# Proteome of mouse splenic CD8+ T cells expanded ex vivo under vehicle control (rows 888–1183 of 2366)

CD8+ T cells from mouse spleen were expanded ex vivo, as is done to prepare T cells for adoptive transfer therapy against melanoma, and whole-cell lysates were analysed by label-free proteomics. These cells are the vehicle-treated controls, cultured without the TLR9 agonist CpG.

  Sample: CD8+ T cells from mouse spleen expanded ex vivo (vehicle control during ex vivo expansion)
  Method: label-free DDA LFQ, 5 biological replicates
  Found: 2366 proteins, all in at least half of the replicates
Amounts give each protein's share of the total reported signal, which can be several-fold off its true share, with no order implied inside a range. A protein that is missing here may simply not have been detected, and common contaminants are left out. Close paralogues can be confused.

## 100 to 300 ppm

  Atxn2l
  Bsg
  Cks2
  Clic4
  Clta
  Diaph1
  Hdlbp
  Igf2r
  Kbtbd11
  Limd2
  Msh2
  Pdcd5
  Pold1
  Prpf4
  Psph
  Ptpn1
  Rap1gds1
  Rfc2
  Rpa3
  Rpl22l1
  Runx3
  Serpinb6
  Sf3b5
  Snrpc
  Trmt112
  Ube2c
  Ubtf
  Ubxn1

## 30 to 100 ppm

  Abi1
  Acaa1a
  Acaca
  Acap1
  Acp1
  Acsl4
  Add1
  Adk
  Adprh
  Afg2a
  Alad
  Ampd2
  Ap1b1
  Apeh
  Apex1
  Arf4
  Arf5
  Arhgef6
  Arrb2
  Atox1
  Atp1b3
  Atp5me
  Atp5pf
  Atp6v1b2
  Atxn10
  B4galnt1
  Bag6
  Blvra
  Brix1
  Bzw2
  Calu
  Canx
  Cars1
  Ccar1
  Cd47
  Cd48
  Cdk4
  Cdv3
  Chd4
  Cherp
  Ckb
  Cks1b
  Cnn2
  Cops2
  Cops4
  Cops6
  Copz1
  Coro1c
  Cox6c
  Cpsf2
  Crybg1
  Csrp1
  Ctsa
  Cyc1
  Dctn1
  Dctn2
  Ddost
  Ddx18
  Ddx27
  Ddx42
  Dkc1
  Dlat
  Dlst
  Dnajb11
  Dnajc7
  Dnajc8
  Dnajc9
  Dpp4
  Echs1
  Ecpas
  Edc4
  Efhd2
  Eif2b3
  Emb
  Ewsr1
  Fam162a
  Far1
  G3bp2
  Gar1
  Gatd3
  Gbp6
  Gfpt1
  Gfus
  Gimap9
  Gm2a
  Gpd2
  Gps1
  Gpx4
  Grk2
  Gsn
  Gusb
  Hadh
  Hadhb
  Heatr1
  Hexb
  Hnrnpll
  Hpcal1/Hpca
  Hspbp1
  Huwe1
  Idh2
  Idh3g
  Ifi35
  Igtp
  Ikzf1
  Ilf2
  Impa2
  Inpp4b
  Irf4
  Isyna1
  Itpa
  Khdrbs1
  Kif11
  Kif5b
  Lpxn
  Lrrc47
  Lrrfip1
  Lsm3
  Lsm8
  Lss
  Mad2l1
  Mapk14
  Mcmbp
  Mcts1
  Mki67
  Mta2
  Mtco2
  Mthfd2
  Mvd
  Mydgf
  Naa10
  Naa15
  Ndrg1
  Ndufa10
  Ndufab1
  Ndufs1
  Nfatc2
  Nip7
  Nmt1
  Nol6
  Nop2
  Nop56
  Nop58
  Nrdc
  Nt5c3b
  Nudcd2
  Nup133
  Nup160
  Nup205
  Nup62
  Nup85
  Oat
  Oxct1
  Oxsr1
  P4ha1
  Pabpc4
  Pabpn1
  Pafah1b2
  Pafah1b3
  Parp1
  Pbdc1
  Pc
  Pcnp
  Pdcd10
  Pdcd4
  Pdcd6
  Pdcl3
  Pdha1
  Pfdn2
  Pitpna
  Pitpnb
  Plaa
  Pmpca
  Polr2a
  Polr2e
  Ppih
  Ppme1
  Ppp1cb
  Ppp1cc
  Ppp1r12a
  Ppp5c
  Ppp6c
  Ppp6r1
  Ppp6r3
  Prf1
  Prkacb
  Prpf31
  Prpf38a
  Psmd5
  Pspc1
  Pstpip1
  Pycr2
  Pyhin1/Ifi214
  Qdpr
  Rab6a/Rab6b
  Rab7a
  Rac1/Rac3
  Ranbp3
  Rfc4
  Rfc5
  Ripk3
  Rnpep
  Rpn1
  Rps6ka3
  Rsl1d1
  Safb
  Sdf2l1
  Sdhb
  Sec13
  Sec23ip
  Sec24c
  Sema4d
  Sephs1
  Sfxn1
  Skic8
  Slc7a5
  Slfn1
  Smc1a
  Snrpg
  Snx3
  Sod2
  Son
  Sp110
  Srp68
  Srrm1
  Srsf11
  Ssr4
  Stat5b
  Stxbp2
  Sumo1
  Tbca
  Tbcb
  Tcea1
  Tcerg1
  Tfg
  Tgm2
  Thop1
  Thumpd1
  Timm13
  Timm8a1
  Tmed10
  Tmpo
  Top2a
  Tpd52l2
  Txndc17
  Txndc5
  Tyms
  Uba3
  Ubap2l
  Ubash3a
  Ube2k
  Ufm1
  Uqcrfs1
  Uso1
  Usp15
  Usp4
  Usp9x
  Utp15
  Vav1
  Vbp1
  Vdac3
  Vps25
  Vps29
  Wdhd1
  Wdr12
  Wdr43
  Wipf1
  Ybx3
  Znf207